Human decellularized veins before and after reconditioning with whole blood [1-269 of 2426]

Human veins were decellularized, which strips out the cells and leaves a scaffold of extracellular matrix. Pieces of these scaffolds were then reconditioned by exposure to human whole blood, a step meant to turn them into personalized tissue-engineered vascular grafts. Reconditioned grafts are compared here with decellularized scaffold from the same veins.

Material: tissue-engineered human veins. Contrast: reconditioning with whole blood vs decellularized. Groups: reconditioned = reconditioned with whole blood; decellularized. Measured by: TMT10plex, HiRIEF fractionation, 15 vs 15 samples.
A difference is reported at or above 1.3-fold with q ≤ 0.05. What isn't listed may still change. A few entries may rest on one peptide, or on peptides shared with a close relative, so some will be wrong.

Of 5354 proteins tested, 1318 were higher and 1108 lower in “reconditioned” than in “decellularized”.

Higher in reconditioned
gene	accession	description	fold change	same direction in
IGKV1-16	P04430	Immunoglobulin kappa variable 1-16	16×	12/12
IGKV1-39	P01597	Immunoglobulin kappa variable 1-39	13×	11/11
IGLV3-10	A0A075B6K4	Immunoglobulin lambda variable 3-10	12×	15/15
TIMP1	P01033	Metalloproteinase inhibitor 1	12×	15/15
IGLV6-57	P01721	Immunoglobulin lambda variable 6-57	12×	15/15
IGKV2-30	P06310	Immunoglobulin kappa variable 2-30	11×	15/15
IGKV3D-15	A0A087WSY6	Immunoglobulin kappa variable 3D-15	10×	15/15
IGHV1-46	P01743	Immunoglobulin heavy variable 1-46	10×	11/11
IGKV4-1	P06312	Immunoglobulin kappa variable 4-1	10×	15/15
IGHV2-70D	A0A0C4DH43	Immunoglobulin heavy variable 2-70D	9.9×	15/15
SRGN	P10124	Serglycin	9.9×	15/15
P0DOX8	P0DOX8	Immunoglobulin lambda-1 light chain	9.9×	15/15
CMPK1	P30085	UMP-CMP kinase	9.2×	15/15
IGLV7-46	A0A075B6I9	Immunoglobulin lambda variable 7-46	9.1×	12/12
IGLV5-45	A0A087WSX0	Immunoglobulin lambda variable 5-45	8.9×	11/11
SPARC	P09486	SPARC	8.6×	15/15
PTGDS	P41222	Prostaglandin-H2 D-isomerase	8.6×	15/15
IGHV3-9	P01782	Immunoglobulin heavy variable 3-9	8.3×	12/12
IGKV6-21	A0A0C4DH24	Immunoglobulin kappa variable 6-21	8.3×	12/12
SELP	P16109	P-selectin	8.2×	15/15
IGKV1-8	A0A0C4DH67	Immunoglobulin kappa variable 1-8	8.1×	15/15
IGLV2-18	A0A075B6J9	Immunoglobulin lambda variable 2-18	8.1×	11/11
ABCB9	Q9NP78	ABC-type oligopeptide transporter ABCB9	8×	8/8
IGHV1-3	A0A0C4DH29	Immunoglobulin heavy variable 1-3	7.7×	11/11
IGLC2	P0DOY2	Immunoglobulin lambda constant 2	7.6×	15/15
HBG1	P69891	Hemoglobin subunit gamma-1	7.6×	15/15
IGLV3-1	P01715	Immunoglobulin lambda variable 3-1	7.5×	15/15
APOC1	P02654	Apolipoprotein C-I	7.5×	15/15
OXSR1	O95747	Serine/threonine-protein kinase OSR1	7.5×	15/15
PPIA	P62937	Peptidyl-prolyl cis-trans isomerase A	7.5×	15/15
IGLV3-21	P80748	Immunoglobulin lambda variable 3-21	7.4×	15/15
CST3	P01034	Cystatin-C	7.3×	15/15
LDHB	P07195	L-lactate dehydrogenase B chain	7.3×	15/15
ICAM2	P13598	Intercellular adhesion molecule 2	7.3×	11/11
IGHV5-51	A0A0C4DH38	Immunoglobulin heavy variable 5-51	7.2×	15/15
IGHV4-28	A0A0C4DH34	Immunoglobulin heavy variable 4-28	7.2×	15/15
CMTM5	Q96DZ9	CKLF-like MARVEL transmembrane domain-containing protein 5	7.2×	11/11
CA6	P23280	Carbonic anhydrase 6	7.1×	8/8
VASP	P50552	Vasodilator-stimulated phosphoprotein	7.1×	15/15
ALB	P02768	Albumin	7.1×	15/15
INHBC	P55103	Inhibin beta C chain	7.1×	15/15
CEACAM8	P31997	Cell adhesion molecule CEACAM8	6.9×	15/15
IGKV3-20	P01619	Immunoglobulin kappa variable 3-20	6.9×	15/15
CCL5	P13501	C-C motif chemokine 5	6.9×	8/8
GP1BB	P13224	Platelet glycoprotein Ib beta chain	6.8×	15/15
CD9	P21926	CD9 antigen	6.8×	15/15
IGHV1-18	A0A0C4DH31	Immunoglobulin heavy variable 1-18	6.8×	11/11
TAT	P17735	Tyrosine aminotransferase	6.7×	15/15
IGHV3-73	A0A0B4J1V6	Immunoglobulin heavy variable 3-73	6.7×	11/11
HBB	P68871	Hemoglobin subunit beta	6.7×	15/15
B2M	P61769	Beta-2-microglobulin	6.7×	15/15
SAA1	P0DJI8	Serum amyloid A-1 protein	6.7×	15/15
RAB27A	P51159	Ras-related protein Rab-27A	6.7×	11/11
IGKV1-27	A0A075B6S5	Immunoglobulin kappa variable 1-27	6.6×	15/15
APOC3	P02656	Apolipoprotein C-III	6.6×	15/15
CFHR2	P36980	Complement factor H-related protein 2	6.6×	8/8
CYB5B	O43169	Cytochrome b5 type B	6.5×	15/15
APOA1	P02647	Apolipoprotein A-I	6.5×	15/15
P0DOX5	P0DOX5	Immunoglobulin gamma-1 heavy chain	6.5×	15/15
IGLV4-69	A0A075B6H9	Immunoglobulin lambda variable 4-69	6.4×	15/15
LCAT	P04180	Phosphatidylcholine-sterol acyltransferase	6.4×	15/15
CFHR5	Q9BXR6	Complement factor H-related protein 5	6.4×	15/15
CA2	P00918	Carbonic anhydrase 2	6.4×	15/15
IGHG4	P01861	Immunoglobulin heavy constant gamma 4	6.3×	15/15
PRTN3	P24158	Myeloblastin	6.3×	15/15
SNCA	P37840	Alpha-synuclein	6.3×	15/15
MASP2	O00187	Mannan-binding lectin serine protease 2	6.3×	15/15
ORM2	P19652	Alpha-1-acid glycoprotein 2	6.3×	15/15
ATRN	O75882	Attractin	6.3×	15/15
CRP	P02741	C-reactive protein	6.3×	15/15
IGHG2	P01859	Immunoglobulin heavy constant gamma 2	6.2×	15/15
IGHV3-7	P01780	Immunoglobulin heavy variable 3-7	6.2×	15/15
SERPINA1	P01009	Alpha-1-antitrypsin	6.2×	15/15
KNG1	P01042	Kininogen-1	6.2×	15/15
UMPS	P11172	Uridine 5'-monophosphate synthase	6.2×	15/15
IGKV1D-33	P01593	Immunoglobulin kappa variable 1D-33	6.1×	15/15
HBQ1	P09105	Hemoglobin subunit theta-1	6.1×	15/15
IDH2	P48735	Isocitrate dehydrogenase [NADP], mitochondrial	6×	15/15
TF	P02787	Serotransferrin	6×	15/15
IGFBP3	P17936	Insulin-like growth factor-binding protein 3	5.9×	15/15
PRDX6	P30041	Peroxiredoxin-6	5.9×	15/15
CEACAM6	P40199	Cell adhesion molecule CEACAM6	5.9×	15/15
IGKV2D-40	P01614	Immunoglobulin kappa variable 2D-40	5.9×	15/15
TTR	P02766	Transthyretin	5.9×	15/15
IGKV3D-7	A0A0C4DH55	Immunoglobulin kappa variable 3D-7	5.9×	12/12
PON1	P27169	Serum paraoxonase/arylesterase 1	5.9×	15/15
P0DOX7	P0DOX7	Immunoglobulin kappa light chain	5.9×	15/15
F9	P00740	Coagulation factor IX	5.8×	15/15
APOC2	P02655	Apolipoprotein C-II	5.8×	15/15
BST1	Q10588	ADP-ribosyl cyclase/cyclic ADP-ribose hydrolase 2	5.8×	8/8
BPI	P17213	Bactericidal permeability-increasing protein	5.8×	15/15
S100P	P25815	Protein S100-P	5.8×	15/15
ORM1	P02763	Alpha-1-acid glycoprotein 1	5.8×	15/15
MYL4	P12829	Myosin light chain 4	5.8×	8/8
CAST	P20810	Calpastatin	5.8×	15/15
TREML1	Q86YW5	Trem-like transcript 1 protein	5.8×	8/8
HBD	P02042	Hemoglobin subunit delta	5.7×	15/15
HP	P00738	Haptoglobin	5.7×	15/15
AMBP	P02760	Protein AMBP	5.7×	15/15
FGG	P02679	Fibrinogen gamma chain	5.7×	15/15
NPL	Q9BXD5	N-acetylneuraminate lyase	5.7×	15/15
ENDOD1	O94919	Endonuclease domain-containing 1 protein	5.7×	15/15
TANGO2	Q6ICL3	Transport and Golgi organization protein 2 homolog	5.6×	15/15
BRCA2	P51587	Breast cancer type 2 susceptibility protein	5.6×	11/11
IGKC	P01834	Immunoglobulin kappa constant	5.6×	15/15
IGHV1-69	P01742	Immunoglobulin heavy variable 1-69	5.6×	15/15
TGFB1	P01137	Transforming growth factor beta-1 proprotein	5.6×	15/15
MNDA	P41218	Myeloid cell nuclear differentiation antigen	5.6×	15/15
MDH1	P40925	Malate dehydrogenase, cytoplasmic	5.6×	15/15
IGHV3-49	A0A0A0MS15	Immunoglobulin heavy variable 3-49	5.5×	15/15
IGHV3-15	A0A0B4J1V0	Immunoglobulin heavy variable 3-15	5.5×	15/15
APOA4	P06727	Apolipoprotein A-IV	5.5×	15/15
IGKV2-24	A0A0C4DH68	Immunoglobulin kappa variable 2-24	5.5×	15/15
ALDH9A1	P49189	4-trimethylaminobutyraldehyde dehydrogenase	5.5×	15/15
IGHV3-43	A0A0B4J1X8	Immunoglobulin heavy variable 3-43	5.5×	11/11
IGHV6-1	A0A0B4J1U7	Immunoglobulin heavy variable 6-1	5.5×	15/15
C1QC	P02747	Complement C1q subcomponent subunit C	5.5×	15/15
CFHR3	Q02985	Complement factor H-related protein 3	5.5×	15/15
SLC2A3	P11169	Solute carrier family 2, facilitated glucose transporter member 3	5.5×	15/15
MBL2	P11226	Mannose-binding protein C	5.4×	15/15
A2M	P01023	Alpha-2-macroglobulin	5.4×	15/15
GP1BA	P07359	Platelet glycoprotein Ib alpha chain	5.4×	15/15
APOE	P02649	Apolipoprotein E	5.4×	15/15
IGHV3-74	A0A0B4J1X5	Immunoglobulin heavy variable 3-74	5.4×	15/15
GSTO1	P78417	Glutathione S-transferase omega-1	5.4×	15/15
APOL1	O14791	Apolipoprotein L1	5.4×	15/15
APOA2	P02652	Apolipoprotein A-II	5.4×	15/15
HACD4	Q5VWC8	Very-long-chain (3R)-3-hydroxyacyl-CoA dehydratase 4	5.4×	15/15
IGKV2D-30	A0A075B6S6	Immunoglobulin kappa variable 2D-30	5.3×	12/12
LPCAT3	Q6P1A2	Lysophospholipid acyltransferase 5	5.3×	8/8
EPB42	P16452	Protein 4.2	5.3×	15/15
PECAM1	P16284	Platelet endothelial cell adhesion molecule	5.3×	15/15
FCN2	Q15485	Ficolin-2	5.3×	15/15
BIN2	Q9UBW5	Bridging integrator 2	5.3×	15/15
SLC4A1	P02730	Band 3 anion transport protein	5.3×	15/15

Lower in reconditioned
gene name	accession	description	fold change	same direction in
ASRGL1	Q7L266	Isoaspartyl peptidase/L-asparaginase	3.3×	8/8
VWA7	Q9Y334	von Willebrand factor A domain-containing protein 7	3×	15/15
SNRPF	P62306	Small nuclear ribonucleoprotein F	3×	15/15
EPN2	O95208	Epsin-2	3×	11/11
PTGES	O14684	Prostaglandin E synthase	2.8×	15/15
CBR3	O75828	Carbonyl reductase [NADPH] 3	2.8×	15/15
GJA4	P35212	Gap junction alpha-4 protein	2.8×	11/11
CDS2	O95674	Phosphatidate cytidylyltransferase 2	2.7×	11/11
EPN3	Q9H201	Epsin-3	2.7×	11/11
TUBB4A	P04350	Tubulin beta-4A chain	2.7×	15/15
SRP9	P49458	Signal recognition particle 9 kDa protein	2.6×	15/15
OSTC	Q9NRP0	Oligosaccharyltransferase complex subunit OSTC	2.4×	14/15
TMEM209	Q96SK2	Transmembrane protein 209	2.4×	11/11
FXYD1	O00168	Phospholemman	2.4×	15/15
TMEM263	Q8WUH6	Transmembrane protein 263	2.4×	11/11
MGP	P08493	Matrix Gla protein	2.4×	11/11
MRPS5	P82675	Small ribosomal subunit protein uS5m	2.4×	12/12
CIAO2B	Q9Y3D0	Cytosolic iron-sulfur assembly component 2B	2.3×	15/15
DHX57	Q6P158	Putative ATP-dependent RNA helicase DHX57	2.3×	12/12
SUCLA2	Q9P2R7	Succinate--CoA ligase [ADP-forming] subunit beta, mitochondrial	2.3×	15/15
THY1	P04216	Thy-1 membrane glycoprotein	2.3×	15/15
PARN	O95453	Poly(A)-specific ribonuclease PARN	2.3×	15/15
COL5A2	P05997	Collagen alpha-2(V) chain	2.3×	15/15
COMMD5	Q9GZQ3	COMM domain-containing protein 5	2.3×	11/11
SLC16A7	O60669	Monocarboxylate transporter 2	2.3×	15/15
H3-3A	P84243	Histone H3.3	2.2×	15/15
GPM6B	Q13491	Neuronal membrane glycoprotein M6-b	2.2×	11/11
COL4A2	P08572	Collagen alpha-2(IV) chain	2.2×	15/15
MAP3K3	Q99759	Mitogen-activated protein kinase kinase kinase 3	2.2×	15/15
POC1B	Q8TC44	POC1 centriolar protein homolog B	2.2×	12/12
UGT2B17	O75795	UDP-glucuronosyltransferase 2B17	2.2×	15/15
EMSY	Q7Z589	BRCA2-interacting transcriptional repressor EMSY	2.2×	11/11
FARP2	O94887	FERM, ARHGEF and pleckstrin domain-containing protein 2	2.2×	15/15
SMPD2	O60906	Sphingomyelin phosphodiesterase 2	2.2×	15/15
RGL1	Q9NZL6	Ral guanine nucleotide dissociation stimulator-like 1	2.2×	12/12
UQCC1	Q9NVA1	Ubiquinol-cytochrome c reductase complex assembly factor 1	2.2×	15/15
COL2A1	P02458	Collagen alpha-1(II) chain	2.2×	14/15
PPEF1	O14829	Serine/threonine-protein phosphatase with EF-hands 1	2.2×	11/11
COCH	O43405	Cochlin	2.2×	12/12
PLPP1	O14494	Phospholipid phosphatase 1	2.1×	15/15
HSP90AB4P	Q58FF6	Putative heat shock protein HSP 90-beta 4	2.1×	15/15
PLPP3	O14495	Phospholipid phosphatase 3	2.1×	13/15
TUBB2B	Q9BVA1	Tubulin beta-2B chain	2.1×	15/15
BUD31	P41223	Protein BUD31 homolog	2.1×	15/15
DHX32	Q7L7V1	Putative pre-mRNA-splicing factor ATP-dependent RNA helicase DHX32	2.1×	11/11
SLC16A1	P53985	Monocarboxylate transporter 1	2.1×	15/15
TMEM231	Q9H6L2	Transmembrane protein 231	2.1×	11/11
SUMF2	Q8NBJ7	Inactive C-alpha-formylglycine-generating enzyme 2	2.1×	15/15
COL1A1	P02452	Collagen alpha-1(I) chain	2.1×	14/15
SPOUT1	Q5T280	28S rRNA (uridine-N(3))-methyltransferase	2.1×	11/11
KRT19	P08727	Keratin, type I cytoskeletal 19	2.1×	14/15
COL8A1	P27658	Collagen alpha-1(VIII) chain	2.1×	15/15
ARFRP1	Q13795	ADP-ribosylation factor-related protein 1	2.1×	11/11
SLC35A4	L0R6Q1	SLC35A4 upstream open reading frame protein	2.1×	15/15
ANXA4	P09525	Annexin A4	2.1×	11/11
SAAL1	Q96ER3	Protein SAAL1	2.1×	15/15
TOMM22	Q9NS69	Mitochondrial import receptor subunit TOM22 homolog	2.1×	15/15
RPL37A	P61513	Large ribosomal subunit protein eL43	2.1×	15/15
NPEPL1	Q8NDH3	Probable aminopeptidase NPEPL1	2.1×	14/15
NDUFB11	Q9NX14	NADH dehydrogenase [ubiquinone] 1 beta subcomplex subunit 11, mitochondrial	2.1×	8/8
ACACB	O00763	Acetyl-CoA carboxylase 2	2×	15/15
COPB1	P53618	Coatomer subunit beta	2×	15/15
COA3	Q9Y2R0	Cytochrome c oxidase assembly factor 3 homolog, mitochondrial	2×	15/15
MXRA5	Q9NR99	Matrix-remodeling-associated protein 5	2×	15/15
RIOK2	Q9BVS4	Serine/threonine-protein kinase RIO2	2×	12/12
MGST3	O14880	Glutathione S-transferase 3, mitochondrial	2×	15/15
CDC123	O75794	Translation initiation factor eIF2 assembly protein	2×	15/15
ATP6V0C	P27449	V-type proton ATPase 16 kDa proteolipid subunit c	2×	12/12
RPL38	P63173	Large ribosomal subunit protein eL38	2×	15/15
SGSM1	Q2NKQ1	Small G protein signaling modulator 1	2×	11/11
CD302	Q8IX05	CD302 antigen	2×	11/11
PDCD6	O75340	Programmed cell death protein 6	2×	11/11
CNTNAP1	P78357	Contactin-associated protein 1	2×	10/11
MRPS28	Q9Y2Q9	Small ribosomal subunit protein bS1m	2×	15/15
SCO1	O75880	Protein SCO1 homolog, mitochondrial	2×	11/11
CFAP46	Q8IYW2	Cilia- and flagella-associated protein 46	2×	8/8
SDF4	Q9BRK5	45 kDa calcium-binding protein	2×	15/15
ZBTB14	O43829	Zinc finger and BTB domain-containing protein 14	2×	15/15
LMO7	Q8WWI1	LIM domain only protein 7	2×	11/11
FARS2	O95363	Phenylalanine--tRNA ligase, mitochondrial	2×	11/11
OXSM	Q9NWU1	3-oxoacyl-[acyl-carrier-protein] synthase, mitochondrial	2×	15/15
COL1A2	P08123	Collagen alpha-2(I) chain	2×	14/15
HTATSF1	O43719	17S U2 SnRNP complex component HTATSF1	2×	15/15
SYPL1	Q16563	Synaptophysin-like protein 1	2×	15/15
ADH4	P08319	All-trans-retinol dehydrogenase [NAD(+)] ADH4	2×	15/15
TUBAL3	A6NHL2	Tubulin alpha chain-like 3	2×	15/15
TMEM259	Q4ZIN3	Membralin	2×	11/11
RBPMS	Q93062	RNA-binding protein with multiple splicing	2×	11/11
RAP2A	P10114	Ras-related protein Rap-2a	2×	15/15
GPR180	Q86V85	Integral membrane protein GPR180	2×	15/15
MICOS13	Q5XKP0	MICOS complex subunit MIC13	2×	15/15
ARHGEF25	Q86VW2	Rho guanine nucleotide exchange factor 25	2×	14/15
ABCA10	Q8WWZ4	ATP-binding cassette sub-family A member 10	2×	7/8
CCDC90B	Q9GZT6	Coiled-coil domain-containing protein 90B, mitochondrial	2×	15/15
ATG12	O94817	Ubiquitin-like protein ATG12	2×	11/11
ILVBL	A1L0T0	2-hydroxyacyl-CoA lyase 2	2×	15/15
FHL3	Q13643	Four and a half LIM domains protein 3	2×	11/11
MAP4K4	O95819	Mitogen-activated protein kinase kinase kinase kinase 4	1.9×	15/15
WASH6P	Q9NQA3	WAS protein family homolog 6	1.9×	15/15
METTL16	Q86W50	RNA N(6)-adenosine-methyltransferase METTL16	1.9×	11/11
SLC25A19	Q9HC21	Mitochondrial thiamine pyrophosphate carrier	1.9×	15/15
OTUD4	Q01804	OTU domain-containing protein 4	1.9×	11/11
ZFP91	Q96JP5	E3 ubiquitin-protein ligase ZFP91	1.9×	15/15
MYLK2	Q9H1R3	Myosin light chain kinase 2, skeletal/cardiac muscle	1.9×	14/15
CTDSP1	Q9GZU7	Carboxy-terminal domain RNA polymerase II polypeptide A small phosphatase 1	1.9×	15/15
SEPTIN10	Q9P0V9	Septin-10	1.9×	15/15
DHX37	Q8IY37	Probable ATP-dependent RNA helicase DHX37	1.9×	11/11
SNRPB	P14678	Small nuclear ribonucleoprotein-associated proteins B and B'	1.9×	15/15
FBXL20	Q96IG2	F-box/LRR-repeat protein 20	1.9×	15/15
MPI	P34949	Mannose-6-phosphate isomerase	1.9×	14/15
TGM7	Q96PF1	Protein-glutamine gamma-glutamyltransferase Z	1.9×	15/15
TRIM23	P36406	E3 ubiquitin-protein ligase TRIM23	1.9×	15/15
RNPEP	Q9H4A4	Aminopeptidase B	1.9×	15/15
RPL28	P46779	Large ribosomal subunit protein eL28	1.9×	15/15
YLPM1	P49750	YLP motif-containing protein 1	1.9×	15/15
SYDE1	Q6ZW31	Rho GTPase-activating protein SYDE1	1.9×	15/15
S100B	P04271	Protein S100-B	1.9×	15/15
RHPN2	Q8IUC4	Rhophilin-2	1.9×	15/15
UEVLD	Q8IX04	Ubiquitin-conjugating enzyme E2 variant 3	1.9×	15/15
FGF2	P09038	Fibroblast growth factor 2	1.9×	12/15
PRSS23	O95084	Serine protease 23	1.9×	15/15
RAB43	Q86YS6	Ras-related protein Rab-43	1.9×	15/15
GXYLT2	A0PJZ3	Glucoside xylosyltransferase 2	1.9×	15/15
CYP4F22	Q6NT55	Ultra-long-chain fatty acid omega-hydroxylase	1.9×	15/15
STT3A	P46977	Dolichyl-diphosphooligosaccharide--protein glycosyltransferase subunit STT3A	1.9×	15/15
PPFIBP2	Q8ND30	Liprin-beta-2	1.9×	15/15
KIAA0930	Q6ICG6	Uncharacterized protein KIAA0930	1.9×	11/11
INPP5K	Q9BT40	Inositol polyphosphate 5-phosphatase K	1.9×	15/15
ATP5MC1	P05496	ATP synthase F(0) complex subunit C1, mitochondrial	1.9×	15/15
PUS7	Q96PZ0	Pseudouridylate synthase 7 homolog	1.9×	14/15
CYP2B6	P20813	Cytochrome P450 2B6	1.9×	11/11
BBS2	Q9BXC9	BBSome complex member BBS2	1.8×	15/15
COL6A2	P12110	Collagen alpha-2(VI) chain	1.8×	15/15
MRPS17	Q9Y2R5	Small ribosomal subunit protein uS17m	1.8×	14/15

Blood-derived proteins dominate the increases: many immunoglobulin chains, platelet proteins (P-selectin, integrin alpha-IIb, serglycin), haemoglobin and the red-cell enzymes UMP-CMP kinase and adenylate kinase 1, with secreted proteins rising broadly. Ribosomal proteins and other leftovers of the original vein cells tend to fall, which may partly reflect dilution by the added blood material rather than active loss. The 15 replicates per group come from the veins of only three donors, reconditioned with blood from four donors, so they are repeats rather than independent individuals.